Bacillus subtilis ispF, 2-C-methyl-D-erythritol 2,4-cyclodiphosphate synthase

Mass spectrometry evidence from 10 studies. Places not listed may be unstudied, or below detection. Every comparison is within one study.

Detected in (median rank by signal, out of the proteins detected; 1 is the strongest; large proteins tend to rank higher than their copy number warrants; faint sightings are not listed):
- spores and germinating cells: rank 410 of 1500 (1 study)
- spores: rank 520 of 1500 (2 studies, 430 to 600)
- cultured cells: rank 610 of 1700 (6 studies, 230 to 1100)
- pellicle biofilm: rank 1100 of 2500 (1 study)

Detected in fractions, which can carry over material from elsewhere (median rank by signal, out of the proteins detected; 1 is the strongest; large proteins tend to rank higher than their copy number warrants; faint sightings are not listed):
- cultured cells, soluble fraction: rank 330 of 1700 (1 study)

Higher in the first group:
- Bacillus subtilis 168 cells grown in LB; transition phase vs late exponential phase, (p)ppGpp0 mutant: 1.7-fold (n=4)